# CHLRE_12g558700v5 – Nucleoside diphosphate kinase in Chlamydomonas reinhardtii

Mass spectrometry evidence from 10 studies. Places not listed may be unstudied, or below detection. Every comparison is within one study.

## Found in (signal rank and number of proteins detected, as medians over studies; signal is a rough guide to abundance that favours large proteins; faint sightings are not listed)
  cultured cells — #1300 of 3100 (8 studies, middle half 1200 to 1500)

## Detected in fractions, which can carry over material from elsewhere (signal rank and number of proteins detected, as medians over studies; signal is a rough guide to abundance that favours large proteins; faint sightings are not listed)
  cilia — #61 of 1100 (1 study)
  cultured cells, cilia — #110 of 820 (1 study)